**PF3D7_1126000 – threonine--tRNA ligase, Plasmodium falciparum [Q8IIA4]**

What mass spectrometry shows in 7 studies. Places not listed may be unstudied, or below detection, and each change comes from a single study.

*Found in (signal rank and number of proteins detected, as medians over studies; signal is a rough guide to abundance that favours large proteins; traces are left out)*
- stage V gametocytes [no. 240 of 2300 (1 study)]
- cultured cells [no. 380 of 3500 (3 studies, 290 to 460)]
- asexual blood stage (Plasmodium falciparum with Homo sapiens) [no. 520 of 5900 (1 study)]
- gametocytes [no. 1300 of 4300 (1 study)]
- cultured cells (Plasmodium falciparum with Homo sapiens) [no. 1500 of 2500 (1 study)]

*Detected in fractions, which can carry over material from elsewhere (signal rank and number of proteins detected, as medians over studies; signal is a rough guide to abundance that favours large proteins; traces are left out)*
- gametocytes, 45-60% sucrose fraction [no. 280 of 1700 (1 study)]
- gametocytes, 25-35% sucrose fraction [no. 410 of 1600 (1 study)]
- gametocytes, 35-45% sucrose fraction [no. 450 of 1700 (1 study)]